Title: Zea mays LOC100193220 – Putative aldehyde dehydrogenase MIS1 [A0A1D6MB69]

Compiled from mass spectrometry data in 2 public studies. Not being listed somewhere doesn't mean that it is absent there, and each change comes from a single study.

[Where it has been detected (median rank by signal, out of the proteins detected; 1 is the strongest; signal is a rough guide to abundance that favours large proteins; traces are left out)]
• leaf; rank 500 of 1600 (2 studies, 390 to 610)
• root; rank 520 of 1000 (1 study)

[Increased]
• PEG osmotic stress vs control in tolerant line — leaves of popcorn maize seedlings of the osmotic-tolerant inbred line 1824-2 — 2x (n=3)
• PEG osmotic stress vs control in sensitive line — leaves of popcorn maize seedlings of the osmotic-sensitive inbred line 1877-3 — 1.9x (n=3)